Nucleotide exchange factor Sil1 (Sil1) in Drosophila melanogaster [Q9VBV5]

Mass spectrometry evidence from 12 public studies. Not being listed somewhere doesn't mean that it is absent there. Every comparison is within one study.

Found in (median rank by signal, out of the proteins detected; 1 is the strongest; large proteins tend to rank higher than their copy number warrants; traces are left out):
• S2R+ cells  #860 of 4200 (1 study)
• S2 cells  #690 of 1400 (1 study)
• S2 cells (Drosophila melanogaster with Cricket paralysis virus)  #720 of 1400 (1 study)
• testis  #2700 of 5700 (1 study)
• prepupa  #3400 of 6900 (1 study)
• head  #3400 of 5800 (2 studies, 3100 to 3600)

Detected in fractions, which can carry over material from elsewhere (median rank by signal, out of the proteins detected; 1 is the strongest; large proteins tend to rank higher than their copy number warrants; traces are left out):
• L2-4 cells, membranes  #560 of 3900 (1 study)
• S2 cells, lipid droplets  #650 of 4100 (1 study)
• L2-4 cells, cytoplasm  #1000 of 3300 (1 study)

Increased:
• Lsp2 knockdown vs control — Drosophila melanogaster prepupae — 1.6x (n=6)

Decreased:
• POLγ exonuclease-deficient mtDNA mutator vs tamas wild-type control — fat body of third instar Drosophila melanogaster larvae — 1.7x (n=4)
• 0 h RPF vs -4 h RPF — midguts of w1118 Drosophila melanogaster animals — quantified only in -4 h RPF (n=4)

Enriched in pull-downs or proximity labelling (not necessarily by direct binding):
• Golgi Mgat2-TurboID vs cytosolic V5-TurboID labeling — NeutrAvidin pull-downs of biotinylated proteins from fat body of Drosophila melanogaster larvae 6 h after wing imaginal disc ablation — 84x (n=3)
• ER BirA*G3-ER vs cytosolic V5-TurboID labeling — NeutrAvidin pull-downs of biotinylated proteins from fat body of Drosophila melanogaster larvae 6 h after wing imaginal disc ablation — 45x (n=3)
• Golgi Mgat2-TurboID vs lacZ without TurboID — NeutrAvidin pull-downs of biotinylated proteins from fat body of Drosophila melanogaster larvae 6 h after wing imaginal disc ablation — 40x (n=3)
• Golgi Mgat2-TurboID vs cytosolic V5-TurboID labeling — NeutrAvidin pull-downs of biotinylated proteins from fat body of Drosophila melanogaster larvae 0 h after wing imaginal disc ablation — 210x (n=3); this study has 4 more such comparisons
• dSTING-MiniTurbo pull-down vs EGFP control — streptavidin pull-downs of biotinylated proteins from Drosophila S2 cells — 9.6x (n=6)